Title: PF3D7_0403700 – Pre-mRNA-splicing factor CLF1, putative, Plasmodium falciparum

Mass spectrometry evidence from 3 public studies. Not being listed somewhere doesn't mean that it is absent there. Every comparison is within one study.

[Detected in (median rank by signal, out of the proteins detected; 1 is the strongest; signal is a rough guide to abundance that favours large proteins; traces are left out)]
  asexual blood stage (Plasmodium falciparum with Homo sapiens)  no. 1000 of 5900 (1 study)
  gametocytes  no. 950 of 4300 (1 study)
  cultured cells  no. 1400 of 3800 (2 studies, 880 to 1900)